Title: NANP – N-acetylneuraminic acid phosphatase, Bos taurus [A7YWM8]

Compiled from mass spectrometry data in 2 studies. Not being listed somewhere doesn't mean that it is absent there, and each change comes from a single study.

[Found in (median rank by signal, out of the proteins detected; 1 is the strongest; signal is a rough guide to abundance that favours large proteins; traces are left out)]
submandibular gland; rank 1500 of 3100 (1 study)
MDBK cells; rank 1900 of 3100 (1 study)
MDBK cells (Bos taurus with Caprine alphaherpesvirus 1); rank 1900 of 3100 (1 study)